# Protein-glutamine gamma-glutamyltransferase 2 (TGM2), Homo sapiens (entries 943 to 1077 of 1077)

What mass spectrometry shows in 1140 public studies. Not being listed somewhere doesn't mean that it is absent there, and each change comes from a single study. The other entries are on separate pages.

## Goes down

• human A1847 ovarian cancer cells | thalidomide-degrader-resistant vs parental | 4.6x (n=4)
• human A549 lung carcinoma cells | PRDX6 knockdown vs control siRNA, both with 4 Gy ionizing radiation | 1.5x (n=3)
• adrenal gland tissue from children | adrenocortical tumour vs normal adrenal tissue | 1.9x (n=32)
• primary B cells isolated from human peripheral blood and cultured | EBV infection (4 days) vs uninfected | 1.6x (n=3)
• primary B cells isolated from human peripheral blood and cultured | EBV infection (7 days) vs uninfected | 2.2x (n=3)
• primary B cells isolated from human peripheral blood and cultured | EBV infection (14 days) vs uninfected | 2.2x (n=3)
• human bone marrow-derived mesenchymal stromal cells expanded in culture | adipogenic differentiation (14 days) vs undifferentiated | 1.9x (n=5)
• human bone marrow reticulocytes vs human circulating reticulocytes isolated from peripheral blood | bone marrow (immature) reticulocytes vs circulating reticulocytes | 1.6x (n=4)
• human C3A hepatocellular carcinoma cells | 3D culture vs 2D culture | 2.4x (n=3)
• human pluripotent stem cell-derived cardiac organoids (DM-matured) with corrected DSP gene | INCB054329 vs vehicle in DSP-corrected organoids | 1.5x (n=4)
• colon tissue from colorectal cancer patients | colorectal cancer tumor vs adjacent normal tissue | 1.7x (n=45)
• conditioned basal media from primary human coronary artery smooth muscle cells | L37AY40A mutant anastellin (30 µM, 24 h) vs untreated | quantified only in control (n=3)
• stably transduced human cultured cells | PIM3 overexpression vs empty vector control | 2.5x (n=3)
• cultured human cells | STM METTL3 inhibitor vs DMSO | 1.3x (n=4)
• normal human dermal fibroblasts cultured in vitro | conversion into adipocyte-like cells vs non-converted fibroblasts | 13x (n=6)
• laser-microdissected epithelial cells from human fallopian tube lesions and high-grade serous carcinoma | STIL vs FOXJ1-negative epithelium | 2.5x (n=8)
• nuclear fraction of primary human foreskin fibroblasts | HSV-1 RF (3 h) vs mock | 2.3x (n=3)
• frontal cortex tissue homogenates from human donors | Alzheimer's disease (Braak 4-6) vs non-demented controls (Braak 0-3) | 2.1x (n=30)
• frontal cortex tissue homogenates from human donors | cerebral amyloid angiopathy vs non-demented controls (Braak 0-3) | 2.8x (n=5)
• human HCT116 colorectal carcinoma cells | auranofin vs untreated control | 8.4x (n=3)
• human HEK293T cells | chronic heat stress 39 °C for 1 day vs 37 °C, wild type | 1.9x (n=3)
• human Hep3B hepatoma cells with endogenous PNPLA3 (HiBiT-tagged) | PNPLA3-I148M vs wild-type PNPLA3 | 2x (n=8)
• human Hep3B hepatoma cells with endogenous PNPLA3 (HiBiT-tagged) | PNPLA3-I148M vs wild-type PNPLA3, both treated with oleic acid for 16 h | 2x (n=8)
• human HMC3 microglial cells | narciclasine (24 h) vs DMSO | 1.6x (n=3)
• human HMC3 microglial cells | Torin2 (24 h) vs DMSO | 1.8x (n=3)
• human HT-1080 fibrosarcoma cells | RSL3 vs vehicle (DMSO) | 1.5x (n=3)
• human Huh7 cells | 10 µM DUBTAC A1 (48 h) vs DMSO | 1.8x (n=3)
• human induced pluripotent stem cells 201B7 vs human dermal fibroblasts HDF1388 in culture | iPSC 201B7 vs parental dermal fibroblasts | 460x (n=3)
• human induced pluripotent stem cells differentiated into keratinocytes in culture | passage 0 vs day 17 of differentiation | 4x (n=5)
• macrophages differentiated from human induced pluripotent stem cells | IFNγ plus LPS vs IL-4 (48 h) | 8.7x (n=3)
• human K029A melanoma cells | pitavastatin (24 h) vs DMSO, in BRAF-inhibitor resistant cells | 1.4x (n=3)
• human K562 chronic myeloid leukemia cells and their imatinib-resistant derivative ImR | imatinib-resistant ImR vs parental K562, both drug-free | 1.7x (n=4)
• immortalized human KM155C25 skeletal muscle satellite cells | differentiation day 2 (48 h) vs proliferating myoblasts (day -1) | 1.5x (n=3)
• immortalized human KM155C25 skeletal muscle satellite cells | differentiation day 3 (72 h) vs proliferating myoblasts (day -1) | 1.7x (n=3)
• immortalized human KM155C25 skeletal muscle satellite cells | differentiation day 4 (96 h) vs proliferating myoblasts (day -1) | 1.6x (n=3)
• liver tissue from patients with hepatocellular carcinoma | hepatocellular carcinoma tumor vs adjacent non-tumor tissue | 3.8x (n=124)
• formalin-fixed paraffin-embedded liver tissue from patients with hepatocellular carcinoma | lymphocyte-rich hepatocellular carcinoma vs adjacent normal tissue | 1.6x (n=13)
• immune cell-depleted cell pellets (tumor, hepatocyte and stromal cells) from liver tissue of patients with hepatocellular carcinoma | hepatocellular carcinoma tumor vs adjacent non-tumorous liver | 1.5x (n=29)
• human LN-229 glioblastoma cells stably expressing shRNA | HOTAIRM1 shRNA knockdown vs non-target shRNA | 1.6x (n=4)
• lung tissue of non-small cell lung cancer patients | lung tumor vs normal tumor-adjacent tissue | 2.3x (n=25)
• early-stage non-small cell lung cancer tumours | squamous cell carcinoma vs adenocarcinoma | 1.4x (n=32)
• early-stage non-small cell lung cancer tumours | large cell neuroendocrine carcinoma vs adenocarcinoma | 1.3x (n=10)
• primary non-small cell lung tumours from patients | squamous cell carcinoma vs adenocarcinoma | 1.7x (n=24)
• human LX2 hepatic stellate cells | TGFb vs serum-free medium alone | 2.5x (n=3)
• human LX-2 hepatic stellate cell line lysates | TGF-β1 vs untreated | 2.7x (n=6)
• soluble nuclear fraction of human MB135 myoblasts with inducible PABPN1 Ala16 | doxycycline-induced expanded PABPN1 (Ala16) vs vehicle | 1.8x (n=3)
• primary human monocyte-derived macrophages differentiated in vitro from blood CD14+ monocytes | M2c (M-CSF, then IL-10) vs M1 (GM-CSF, then LPS and IFN-γ) | 5.7x (n=4)
• primary human myotubes differentiated in culture from skeletal muscle myoblasts in serum-free medium | day 10 vs day 1 of differentiation, with IGF1 | 1.9x (n=4)
• human high-grade serous ovarian cancer cells | MEK inhibitor (72 h) vs DMSO | 1.6x (n=3)
• human pancreatic ductal adenocarcinoma cells | sotorasib (3 days) vs DMSO | 1.6x (n=3)
• human pancreatic ductal adenocarcinoma cells | sotorasib (5 days) vs DMSO | 1.6x (n=3)
• pancreatic cells differentiated in vitro from human embryonic stem cell line HUES8 | day 59 duct-like organoids vs day 13 pancreatic progenitors | 3x (n=3)
• human PaTu-8902 pancreatic cancer cells | 5 uM brequinar (24 h) vs DMSO | 1.5x (n=3)
• human PaTu-8902 pancreatic cancer cells | 500 nM brequinar (7 days) vs DMSO | 2x (n=3)
• human PaTu-8902 pancreatic cancer cells | 5 uM brequinar (7 days) vs DMSO | 2.6x (n=3)
• human PC3 prostate cancer cells | 10 µM KBU2046 (72 h) vs DMSO vehicle | 1.7x (n=3)
• bioprinted 3D vascularized placenta barrier tissue models made from primary human trophoblasts and stroma cells | late-stage vs early-stage model | 1.7x (n=3)
• integrin adhesion complexes isolated from cultured human podocytes | collagen IV coating vs fibronectin coating | 8.8x (n=2)
• human POE Ewing sarcoma cells with doxycycline-inducible EWSR1-FLI1 shRNA | doxycycline-induced EWSR1-FLI1 knockdown vs untreated | 2.2x (n=3)
• human RKO colon carcinoma cells | vemurafenib-resistant vs vemurafenib-sensitive parental cells | 5.8x (n=7)
• in vitro differentiated human SGBS adipocytes | 10 µM TBBPA vs DMSO (8 days) | 1.6x (n=4)
• in vitro differentiated human SGBS adipocytes | 10 µM TCBPA vs DMSO (8 days) | 1.6x (n=4)
• human SK-MEL-2 melanoma cells | CDS2 knockout vs control sgRNA | 1.7x (n=4)
• human SW620 colorectal adenocarcinoma cells vs human SW480 colorectal adenocarcinoma cells | SW620 vs SW480 cells | 8x (n=3)
• human T-5H-FC#1 myxoid liposarcoma model cells transduced with lentiviral shRNA, grown as adherent monolayer cultures | GPX1 shRNA knockdown vs non-targeting control shRNA | 1.7x (n=3)
• PMA-differentiated human THP-1 macrophages | MVA infection (12 h) vs mock-infected (12 h) | 1.4x (n=2)
• PMA-differentiated human THP-1 macrophages | MVA infection with cytosine arabinoside (12 h) vs mock-infected (12 h) | 1.3x (n=2)
• human U251 glioblastoma cells | 1 µM L41 (72 h) vs untreated | 2.1x (n=3)
• human U-2 OS osteosarcoma cells | CPSF6 knockdown vs non-silencing control, both at 37 °C | 2.7x (n=4)
• human U-2 OS osteosarcoma cells | CPSF6 knockdown vs non-silencing control, both at 32 °C | 1.9x (n=4)
• human U-2 OS osteosarcoma cells | CPSF6 knockdown vs non-silencing control, both at 39 °C | 2.8x (n=4)
• human U-2 OS osteosarcoma cells | 32 °C vs 37 °C in non-silencing control cells | 1.6x (n=4)
• chromatin fraction of human U2OS cells | H2O2 (60 min) vs untreated | 2.2x (n=4)
• decalcified lumbar vertebral cancellous bone from human cadavers | osteoblastic vs osteolytic prostate cancer bone metastasis | 2.1x (n=14)

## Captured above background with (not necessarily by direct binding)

• immunoprecipitates from human 59M ovarian cancer cells | anti-PP4C vs IgG, control shRNA | quantified only in ctrl PP4C IP (n=3)
• anti-V5 pull-downs from human A549 cells expressing doxycycline-induced V5-tagged proteins | V5-MSR1 pull-down vs V5-EGFP pull-down, both after IFNα | quantified only in MSR1 IFN (n=3)
• anti-HA pull-downs of lysate from human BT549 breast cancer cells | HA-Ub-VME probe pull-down vs no-probe control | 2.6x (n=2)
• immunoprecipitates from cultured human cells carrying a control Renilla sgRNA | DHX15 pull-down vs control IgG | 2.5x (n=3)
• engineered vascular tissues (fibrin-based 3D hydrogels) from primary human aortic smooth muscle cells, deglycosylated | guanidine-extracted ECM-enriched fraction vs tissue lysis buffer soluble fraction | 12x (n=7)
• streptavidin pull-downs from human HCT116 cells | PSMB4-tagged pull-down vs untagged wild-type control, not crosslinked | 2.4x (n=3)
• streptavidin pull-downs from in situ SDA-photo-crosslinked human HCT116 cells | biotin-tagged PSMB4 pull-down vs untagged wild-type control, both crosslinked | 2.4x (n=3)
• pull-downs of SFB-tagged proteins from human HEK293T cells | SFB-FAM134B pull-down vs SFB-empty pull-down, both with non-targeting siRNA | 2.1x (n=3)
• lysates of interferon-treated, differentiated HBV-replicating HepG2H1.3 cells, pulled down with streptavidin beads | single-stranded DNA oligomer 035 pull-down vs beads only | 3.6x (n=4)
• normal tumor-adjacent lung tissue of non-small cell lung cancer patients | probe-labelled vs no-probe control, in normal tumor-adjacent tissue | 2.4x (n=10)
• anti-ISG15 immunoprecipitates from human MDA-MB-231 breast cancer cells | ISG15 pull-down in wild-type vs UBE2L6 (UBC8) knockout cells | 4.8x (n=2)
• streptavidin pull-downs of biotinylated proteins from human MRC-5/hTERT lung fibroblasts expressing TurboID fusions | IFNAR1-TurboID vs Lyn11-GFP-TurboID, no IFN-α2 | 7.4x (n=2)
• streptavidin pull-downs of biotinylated proteins from human MRC-5/hTERT lung fibroblasts expressing TurboID fusions | IFNAR1-TurboID vs Lyn11-GFP-TurboID, both with IFN-α2 for 20 min | 6.6x (n=3)
• streptavidin pull-downs of biotinylated proteins from human MRC-5/hTERT lung fibroblasts expressing TurboID fusions | IFNAR1-TurboID vs Lyn11-GFP-TurboID, both with IFN-α2 for 60 min | 5.9x (n=3)
• streptavidin pull-downs of biotinylated proteins from human MRC-5/hTERT lung fibroblasts expressing TurboID fusions | IRF9-TurboID vs TurboID-GFP, both with IFN-α2 for 20 min | 5.4x (n=3)
• streptavidin pull-downs of biotinylated proteins from human MRC-5/hTERT lung fibroblasts expressing TurboID fusions | STAT1-TurboID vs TurboID-GFP, both with IFN-α2 for 20 min | 2.4x (n=3)
• StcE E447D mucin pull-downs from human OVCAR-3 ovarian cancer cell lysate vs human OVCAR-3 ovarian cancer cell lysate | StcE E447D pull-down vs unenriched lysate | 15x (n=3)
• streptavidin pull-downs from a human pancreatic cell line (KP4, Suit-2 or h6c7) expressing BirA* constructs | BirA*-KRasG12V pull-down vs BirA* alone, cells on plastic dishes | quantified only in KRas plastic (n=3)
• APEX2-FLAG-LC3B proximity-labeling pull-downs of autophagosome-enriched fractions from human U2OS cells | APEX2 biotinylation with H2O2 vs no H2O2 control, both DMSO | 2.1x (n=4)

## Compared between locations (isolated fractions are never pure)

• Homo sapiens | primary adipocytes vs stromal vascular fraction | 8.1x lower (n=7)
• guanidine-HCl extracts of thoracic aortic aneurysm tissue from patients | anion exchange early peak vs protein extract | 2.1x higher (n=3)
• guanidine-HCl extracts of thoracic aortic aneurysm tissue from patients | anion exchange late peak vs protein extract | 1.6x higher (n=4)
• Homo sapiens ascites | EV-rich SEC fraction vs bulk protein SEC fraction | 7.7x higher (n=12)
• archival FFPE triple-negative breast cancer tissue, laser-microdissected cellular neighborhoods | immune-enriched vs tumor-enriched cellular neighborhood | 2.2x higher (n=4)
• Homo sapiens culture medium | CAF secretome vs colorectal cancer cell secretome | 1.3x higher (n=9)
• Homo sapiens | artery vs adjacent parenchyma, non-demented control | quantified only in Control artery (n=4)
• cortical brain tissue of healthy adult humans | isolated cerebral vessels vs bulk cortical tissue | 9x higher (n=4)
• Homo sapiens | embryonic stem cells vs foreskin fibroblasts | quantified only in Fibroblasts (n=3)
• laser-capture microdissected formalin-fixed lung tissue from humans | epithelium overlying fibroblastic foci vs IPF alveoli | 2.7x lower (n=11)
• laser-microdissected epithelial cells from human fallopian tube lesions and high-grade serous carcinoma | FOXJ1-positive vs FOXJ1-negative epithelium | 1.9x lower (n=25)
• laser-capture microdissected formalin-fixed lung tissue from humans | fibroblastic foci vs IPF alveoli | 2.1x higher (n=12)
• Homo sapiens | fibroblasts vs iPSCs | 10x higher (n=3)
• Homo sapiens | foreskin fibroblasts vs H9 embryonic stem cells | 3.4x higher (n=3)
• Homo sapiens | foreskin fibroblasts vs HS980 embryonic stem cells | 5.9x higher (n=3)
• Homo sapiens foreskin fibroblasts | nuclear vs cytoplasmic fraction, mock-infected | 1.8x lower (n=3)
• Homo sapiens plasma membrane | HBMEC/ciB vs hCMEC/D3 plasma membrane | 3x higher (n=3)
• Homo sapiens | immortalized HCMEC/D3 cells vs primary HBMVEC | 3.3x lower (n=3)
• Homo sapiens | HCT116 vs HCT15 cells, both with BSA vehicle | quantified only in HCT116 BSA (n=6)
• Homo sapiens | hepatic stellate cells vs hepatocytes | 2x lower (n=3)
• Homo sapiens | HepG2 cells vs PH5CH hepatocytes | 1.6x lower (n=3)
• Homo sapiens | HLE cells vs PH5CH hepatocytes | 5.3x lower (n=3)
• Homo sapiens | HT-29 cells vs iPSCs | 10x higher (n=3)
• Homo sapiens | Huh-7 Lunet hepatoma cells vs HEK293 cells | quantified only in Huh-7 Lunet (n=4)
• Homo sapiens | HUVECs vs iPSCs | 1500x higher (n=3)
• Homo sapiens | KURAMOCHI vs OVSAHO cells | 8.1x lower (n=6)
• Homo sapiens | KURAMOCHI vs NIHOVCAR3 cells | 5x higher (n=6)
• Homo sapiens | KURAMOCHI vs CAOV3 cells | 12x lower (n=6)
• human heart tissue biopsies from patients undergoing mitral valve surgery | left atrium vs left ventricle | 7.5x lower (n=3)
• laser-microdissected formalin-fixed paraffin-embedded lung sections from people with idiopathic pulmonary fibrosis | blood vessels vs alveoli | 4.6x higher (n=3)
• Homo sapiens | stroma vs tumor epithelium | 1.8x higher (n=15)
• Homo sapiens | red blood cells vs dermal interstitial fluid | quantified only in red blood cells (n=5)
• Homo sapiens skeletal muscle | type II vs type I fibers, before training | 2x lower (n=12)
• Homo sapiens skeletal muscle | type II vs type I fibers, before training | 1.5x lower (n=12)
• Homo sapiens skeletal muscle fibers | fast-twitch vs slow-twitch fibers, before training | 1.7x lower (n=5)
• Homo sapiens | skull vs pelvis | 1.7x higher (n=15)
• Homo sapiens | tumor cell compartment vs stroma compartment, primary tumor | quantified only in Primary stroma (n=12)
• human SW480 colorectal cancer cells | small extracellular vesicles vs cell lysate | 2.1x lower (n=3)
• Homo sapiens trophectoderm stem cells | extracellular vesicles vs whole cell lysate | 1.8x higher (n=6)

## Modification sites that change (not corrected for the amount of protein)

• S215 phosphorylation (P21980): human RPE1 epithelial cells | DYRK1B-SFB overexpression (doxycycline, 36 h) vs DYRK1B control line | 2.5x higher (n=2)
• S216 phosphorylation (P21980): human RPE1 epithelial cells | DYRK1B-SFB overexpression (doxycycline, 36 h) vs DYRK1B control line | 2.1x higher (n=2)
• Y369 phosphorylation (P21980): human SW620 colon cancer cells transduced with retroviral vectors | Src expression vs mock | 14x higher (n=2)